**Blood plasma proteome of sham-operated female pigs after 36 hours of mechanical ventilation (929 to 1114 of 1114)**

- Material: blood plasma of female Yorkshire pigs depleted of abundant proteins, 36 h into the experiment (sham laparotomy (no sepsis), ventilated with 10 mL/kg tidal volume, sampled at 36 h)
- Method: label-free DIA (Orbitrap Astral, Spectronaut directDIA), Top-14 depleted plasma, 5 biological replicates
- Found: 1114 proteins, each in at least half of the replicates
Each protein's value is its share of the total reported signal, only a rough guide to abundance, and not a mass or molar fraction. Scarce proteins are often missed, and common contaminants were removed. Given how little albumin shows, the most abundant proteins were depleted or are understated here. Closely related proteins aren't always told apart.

929. DLD Dihydrolipoyl dehydrogenase, mitochondrial | 3.1 ppm, seen in 4 of 5
930. PODXL Podocalyxin | 3.1 ppm, seen in 3 of 5
931. A0A5G2R7F0 Glutathione S-transferase | 3.1 ppm
932. PLEC Plectin | 3.1 ppm, seen in 4 of 5
933. VSIG4 V-set and immunoglobulin domain containing 4 | 3.1 ppm, seen in 3 of 5
934. UBE2D3 Ubiquitin conjugating enzyme E2 D3 | 3 ppm, seen in 4 of 5
935. ZP3 Zona pellucida sperm-binding protein 3 | 3 ppm, seen in 4 of 5
936. ENPEP Glutamyl aminopeptidase | 3 ppm, seen in 4 of 5
937. FABP5 Fatty acid-binding protein 5 | 3 ppm, seen in 3 of 5
938. LXN Latexin | 3 ppm, seen in 3 of 5
939. SPINT1 Serine peptidase inhibitor, Kunitz type 1 | 2.9 ppm, seen in 3 of 5
940. PXDN Peroxidasin | 2.9 ppm
941. ITGAE Integrin subunit alpha E | 2.9 ppm, seen in 4 of 5
942. DBNL Drebrin like | 2.8 ppm, seen in 4 of 5
943. LMNA Prelamin-A/C | 2.8 ppm
944. TFF2 Trefoil factor 2 | 2.8 ppm, seen in 3 of 5
945. FCAMR Fc alpha and mu receptor | 2.8 ppm, seen in 3 of 5
946. AHNAK AHNAK nucleoprotein | 2.8 ppm, seen in 4 of 5
947. SPARC SPARC | 2.8 ppm
948. WFDC2 WAP four-disulfide core domain protein 2 | 2.8 ppm, seen in 4 of 5
949. COL11A2 Collagen type XI alpha 2 chain | 2.7 ppm, seen in 4 of 5
950. CX3CL1 C-X3-C motif chemokine ligand 1 | 2.7 ppm
951. HMCN2 Hemicentin 2 | 2.7 ppm
952. VIM Vimentin | 2.7 ppm
953. LIMS1 LIM zinc finger domain containing 1 | 2.7 ppm, seen in 3 of 5
954. TMEM132A Transmembrane protein 132A | 2.7 ppm
955. DNPEP Aspartyl aminopeptidase | 2.7 ppm, seen in 4 of 5
956. TKFC Triokinase/FMN cyclase | 2.6 ppm
957. SRC Tyrosine-protein kinase | 2.6 ppm
958. BCL2L15 BCL2 like 15 | 2.6 ppm, seen in 3 of 5
959. HPD 4-hydroxyphenylpyruvate dioxygenase | 2.6 ppm, seen in 3 of 5
960. PLD3 5'-3' exonuclease PLD3 | 2.6 ppm, seen in 4 of 5
961. SLC38A10 Solute carrier family 38 member 10 | 2.5 ppm
962. VASP Vasodilator-stimulated phosphoprotein | 2.5 ppm
963. CAND1 Cullin-associated NEDD8-dissociated protein 1 | 2.5 ppm, seen in 4 of 5
964. PDIA4 Protein disulfide-isomerase | 2.5 ppm
965. FHL3 Four and a half LIM domains 3 | 2.5 ppm, seen in 3 of 5
966. IL1RL1 Interleukin 1 receptor like 1 | 2.5 ppm, seen in 4 of 5
967. CLTC Clathrin heavy chain | 2.5 ppm
968. FSCN1 Fascin | 2.5 ppm
969. VNN1 Pantetheinase | 2.5 ppm, seen in 3 of 5
970. MSTN Growth/differentiation factor 8 | 2.5 ppm, seen in 3 of 5
971. CAPZB F-actin-capping protein subunit beta | 2.4 ppm, seen in 3 of 5
972. CD276 CD276 molecule | 2.4 ppm, seen in 3 of 5
973. TEK receptor protein-tyrosine kinase | 2.4 ppm, seen in 4 of 5
974. CHRDL1 Chordin like 1 | 2.4 ppm, seen in 3 of 5
975. STC2 Stanniocalcin-2 | 2.4 ppm, seen in 4 of 5
976. FBP1 Fructose-1,6-bisphosphatase 1 | 2.4 ppm, seen in 4 of 5
977. NECTIN2 Nectin cell adhesion molecule 2 | 2.4 ppm, seen in 3 of 5
978. Jup Junction plakoglobin | 2.3 ppm
979. CAPN2 Calpain-2 catalytic subunit | 2.3 ppm, seen in 4 of 5
980. ARPC1A Actin-related protein 2/3 complex subunit | 2.3 ppm, seen in 4 of 5
981. BPNT2 Golgi-resident adenosine 3',5'-bisphosphate 3'-phosphatase | 2.3 ppm
982. NIBAN1 Niban apoptosis regulator 1 | 2.3 ppm, seen in 4 of 5
983. PFKP ATP-dependent 6-phosphofructokinase | 2.3 ppm, seen in 3 of 5
984. MAPRE2 Microtubule-associated protein RP/EB family member 2 | 2.3 ppm
985. VCP Transitional endoplasmic reticulum ATPase | 2.3 ppm
986. OLFML2B Olfactomedin like 2B | 2.2 ppm, seen in 4 of 5
987. PAFAH1B2 Platelet-activating factor acetylhydrolase IB subunit alpha2 | 2.2 ppm, seen in 3 of 5
988. TGFB1 Transforming growth factor beta-1 proprotein | 2.2 ppm, seen in 4 of 5
989. HAMP Hepcidin | 2.2 ppm, seen in 3 of 5
990. CCT7 T-complex protein 1 subunit eta | 2.2 ppm, seen in 4 of 5
991. NUTF2 Nuclear transport factor 2 | 2.2 ppm, seen in 3 of 5
992. RECK Reversion inducing cysteine rich protein with kazal motifs | 2.2 ppm
993. ISG12(a) Interferon alpha-inducible protein 27, mitochondrial isoform 1 | 2.2 ppm, seen in 4 of 5
994. ENPP1 Ectonucleotide pyrophosphatase/phosphodiesterase 1 | 2.2 ppm
995. RNASE6 Ribonuclease K3 | 2.2 ppm, seen in 3 of 5
996. EWSR1 | 2.2 ppm, seen in 3 of 5
997. CAPZA1 F-actin-capping protein subunit alpha-1 | 2.2 ppm, seen in 4 of 5
998. LTBP2 Latent transforming growth factor beta binding protein 2 | 2.2 ppm
999. IDH1 Isocitrate dehydrogenase | 2.1 ppm
1000. NRCAM Neuronal cell adhesion molecule | 2.1 ppm, seen in 4 of 5
1001. PPM1F Protein phosphatase, Mg2+/Mn2+ dependent 1F | 2.1 ppm, seen in 4 of 5
1002. PSMD5 26S proteasome non-ATPase regulatory subunit 5 | 2.1 ppm
1003. PPP2R1A Serine/threonine-protein phosphatase 2A 65 kDa regulatory subunit A alpha isoform | 2.1 ppm
1004. SERPINH1 Serpin H1 | 2.1 ppm, seen in 4 of 5
1005. NPEPPS Aminopeptidase | 2.1 ppm
1006. PLOD2 procollagen-lysine 5-dioxygenase | 2 ppm, seen in 4 of 5
1007. try trypsin | 2 ppm, seen in 3 of 5
1008. S100A12 Protein S100-A12 | 2 ppm, seen in 3 of 5
1009. GARS1 Glycine--tRNA ligase | 2 ppm, seen in 4 of 5
1010. RNH1 Ribonuclease inhibitor | 2 ppm, seen in 4 of 5
1011. ROBO1 Roundabout guidance receptor 1 | 2 ppm, seen in 3 of 5
1012. HK3 hexokinase | 2 ppm, seen in 3 of 5
1013. CDV3 CDV3 homolog | 1.9 ppm, seen in 4 of 5
1014. TAGLN Transgelin | 1.9 ppm, seen in 4 of 5
1015. PTPN6 Tyrosine-protein phosphatase non-receptor type | 1.9 ppm, seen in 4 of 5
1016. ERAP2 Aminopeptidase | 1.9 ppm, seen in 3 of 5
1017. BIN2 Bridging integrator 2 | 1.9 ppm, seen in 3 of 5
1018. LGALS3 Galectin 3 | 1.9 ppm, seen in 4 of 5
1019. STIP1 Stress-induced-phosphoprotein 1 | 1.9 ppm, seen in 4 of 5
1020. NAP1L1 Nucleosome assembly protein 1 like 1 | 1.9 ppm, seen in 3 of 5
1021. LMNB1 Lamin B1 | 1.9 ppm, seen in 4 of 5
1022. MMP9 Matrix metalloproteinase-9 | 1.8 ppm, seen in 4 of 5
1023. PDIA6 Protein disulfide-isomerase A6 | 1.8 ppm, seen in 3 of 5
1024. FKBP9 peptidylprolyl isomerase | 1.8 ppm, seen in 4 of 5
1025. PPP1R16A alanine transaminase | 1.8 ppm, seen in 3 of 5
1026. HMCN1 Hemicentin-1 | 1.8 ppm
1027. PRCP Prolylcarboxypeptidase | 1.8 ppm, seen in 3 of 5
1028. CPQ Carboxypeptidase Q | 1.8 ppm, seen in 3 of 5
1029. SSH3 protein-serine/threonine phosphatase | 1.8 ppm
1030. CASP3 Caspase-3 | 1.8 ppm, seen in 3 of 5
1031. ADH1C alcohol dehydrogenase | 1.8 ppm, seen in 3 of 5
1032. UROD Uroporphyrinogen decarboxylase | 1.7 ppm
1033. PMAP23 Antibacterial peptide PMAP-23 | 1.7 ppm, seen in 3 of 5
1034. EEF1G Elongation factor 1-gamma | 1.7 ppm, seen in 3 of 5
1035. ROBO2 Roundabout guidance receptor 2 | 1.7 ppm, seen in 3 of 5
1036. TFR2 Transferrin receptor 2 | 1.7 ppm, seen in 3 of 5
1037. DES Desmin | 1.7 ppm, seen in 3 of 5
1038. SAR1B Small COPII coat GTPase SAR1B | 1.7 ppm, seen in 3 of 5
1039. EFNB2 Ephrin B2 | 1.7 ppm
1040. CD74 CD74 molecule | 1.7 ppm, seen in 3 of 5
1041. RAB7A Ras-related protein Rab-7a | 1.7 ppm, seen in 3 of 5
1042. ADAMTS8 ADAM metallopeptidase with thrombospondin type 1 motif 8 | 1.7 ppm, seen in 4 of 5
1043. ITGB2 Integrin beta | 1.7 ppm, seen in 4 of 5
1044. ATP6V1A H(+)-transporting two-sector ATPase | 1.6 ppm, seen in 4 of 5
1045. MAT2B Methionine adenosyltransferase 2 subunit beta | 1.6 ppm, seen in 3 of 5
1046. MAT2A S-adenosylmethionine synthase | 1.6 ppm, seen in 4 of 5
1047. LMAN1 Lectin, mannose binding 1 | 1.6 ppm, seen in 3 of 5
1048. LRP1B LDL receptor related protein 1B | 1.6 ppm, seen in 3 of 5
1049. PLCB3 1-phosphatidylinositol 4,5-bisphosphate phosphodiesterase | 1.6 ppm, seen in 3 of 5
1050. IGFBP6 Insulin-like growth factor-binding protein 6 | 1.6 ppm
1051. PPP1CA Serine/threonine-protein phosphatase | 1.6 ppm, seen in 4 of 5
1052. TCN1 Transcobalamin-1 | 1.6 ppm, seen in 3 of 5
1053. ECM2 Extracellular matrix protein 2 | 1.5 ppm, seen in 4 of 5
1054. CDC42 Cell division control protein 42 homolog | 1.5 ppm, seen in 3 of 5
1055. PFDN6 Prefoldin subunit 6 | 1.5 ppm, seen in 4 of 5
1056. TIE1 receptor protein-tyrosine kinase | 1.5 ppm
1057. CAB39 Calcium-binding protein 39 | 1.5 ppm, seen in 4 of 5
1058. PNP Purine nucleoside phosphorylase | 1.5 ppm, seen in 4 of 5
1059. MFAP5 Microfibril associated protein 5 | 1.5 ppm, seen in 4 of 5
1060. PCMT1 Protein-L-isoaspartate(D-aspartate) O-methyltransferase | 1.5 ppm, seen in 3 of 5
1061. MYL11 Fast skeletal myosin light chain 2 | 1.4 ppm, seen in 3 of 5
1062. DPYSL3 Dihydropyrimidinase like 3 | 1.4 ppm, seen in 3 of 5
1063. CSTB Cystatin-B | 1.3 ppm, seen in 3 of 5
1064. SORT1 Sortilin 1 | 1.3 ppm, seen in 4 of 5
1065. HSPB1 Heat shock protein beta-1 | 1.3 ppm, seen in 3 of 5
1066. GUSB Beta-glucuronidase | 1.3 ppm, seen in 3 of 5
1067. CS Citrate synthase, mitochondrial | 1.3 ppm, seen in 3 of 5
1068. GCLC Glutamate--cysteine ligase | 1.3 ppm, seen in 4 of 5
1069. PYGB Alpha-1,4 glucan phosphorylase | 1.3 ppm, seen in 3 of 5
1070. THBD Thrombomodulin | 1.2 ppm, seen in 4 of 5
1071. EVPL Envoplakin | 1.2 ppm
1072. GAS6 Growth arrest specific 6 | 1.2 ppm
1073. KPNB1 Importin subunit beta-1 | 1.2 ppm, seen in 4 of 5
1074. SHPK Sedoheptulokinase | 1.2 ppm, seen in 3 of 5
1075. CORO7 Coronin | 1.2 ppm, seen in 3 of 5
1076. UGGT1 UDP-glucose glycoprotein glucosyltransferase 1 | 1.2 ppm, seen in 3 of 5
1077. FABP4 Fatty acid-binding protein, adipocyte | 1.2 ppm, seen in 3 of 5
1078. HEPH ferroxidase | 1.1 ppm, seen in 3 of 5
1079. TPM2 Tropomyosin beta chain | 1.1 ppm, seen in 4 of 5
1080. COL6A6 Collagen type VI alpha 6 chain | 1.1 ppm, seen in 3 of 5
1081. PLIN3 Perilipin-3 | 1.1 ppm, seen in 3 of 5
1082. PTPN11 Tyrosine-protein phosphatase non-receptor type | 1.1 ppm, seen in 3 of 5
1083. LSM3 U6 snRNA-associated Sm-like protein LSm3 | 1 ppm, seen in 3 of 5
1084. FKBP10 peptidylprolyl isomerase | 1 ppm, seen in 3 of 5
1085. FLII FLII actin remodeling protein | 1 ppm, seen in 3 of 5
1086. TES Testin | 1 ppm, seen in 3 of 5
1087. SPR Sepiapterin reductase | 1 ppm
1088. EPHX2 Bifunctional epoxide hydrolase 2 | 1 ppm, seen in 3 of 5
1089. DCTN1 Dynactin subunit 1 | 1 ppm, seen in 3 of 5
1090. ASAH1 ceramidase | 1 ppm, seen in 4 of 5
1091. CNDP2 Cytosolic non-specific dipeptidase | 0.98 ppm, seen in 4 of 5
1092. TYRO3 Tyrosine-protein kinase receptor TYRO3 | 0.93 ppm, seen in 3 of 5
1093. ACLY ATP-citrate synthase | 0.92 ppm, seen in 3 of 5
1094. MT1E Metallothionein-1E | 0.89 ppm, seen in 4 of 5
1095. TUBB Tubulin beta chain | 0.88 ppm, seen in 3 of 5
1096. VLDLR Very low density lipoprotein receptor | 0.88 ppm, seen in 3 of 5
1097. RAN GTP-binding nuclear protein Ran | 0.79 ppm, seen in 3 of 5
1098. ZG16B Jacalin-type lectin domain-containing protein | 0.77 ppm, seen in 3 of 5
1099. SND1 Staphylococcal nuclease domain-containing protein | 0.76 ppm, seen in 3 of 5
1100. A0A287ARG2 UBC core domain-containing protein | 0.72 ppm, seen in 4 of 5
1101. BCL2L13 BCL2 like 13 | 0.72 ppm, seen in 4 of 5
1102. APOBEC2 Apolipoprotein B mRNA editing enzyme catalytic subunit 2 | 0.7 ppm, seen in 3 of 5
1103. GIMAP4 GTPase, IMAP family member 4 | 0.7 ppm, seen in 3 of 5
1104. PAICS PurE domain-containing protein | 0.69 ppm, seen in 3 of 5
1105. LOC100516039 C-C motif chemokine | 0.69 ppm, seen in 3 of 5
1106. PAFAH1B1 Platelet-activating factor acetylhydrolase IB subunit alpha | 0.68 ppm, seen in 3 of 5
1107. GLG1 Golgi apparatus protein 1 | 0.64 ppm, seen in 3 of 5
1108. HPSE Heparanase | 0.61 ppm, seen in 3 of 5
1109. MTPN Myotrophin | 0.58 ppm, seen in 3 of 5
1110. PFKL ATP-dependent 6-phosphofructokinase | 0.53 ppm, seen in 3 of 5
1111. AKAP12 A-kinase anchoring protein 12 | 0.52 ppm
1112. RRBP1 Ribosome binding protein 1 | 0.45 ppm, seen in 3 of 5
1113. MMP1 Interstitial collagenase | 0.42 ppm, seen in 3 of 5
1114. DMP1 Dentin matrix acidic phosphoprotein 1 | 0.23 ppm, seen in 3 of 5